## Equus caballus exocyst complex component 8 (EXOC8), mRNA. (EXOC8), Equus caballus [ENSECAP00000002316]

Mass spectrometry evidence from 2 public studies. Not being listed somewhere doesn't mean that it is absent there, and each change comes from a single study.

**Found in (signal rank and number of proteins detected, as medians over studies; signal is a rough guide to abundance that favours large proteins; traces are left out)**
* myofibroblasts	#1800 of 3200 (1 study)
* right atrium	#2400 of 4800 (1 study)
* left atrium	#2600 of 4500 (1 study)
* left ventricle	#2600 of 4500 (1 study)
* right ventricle	#2800 of 4600 (1 study)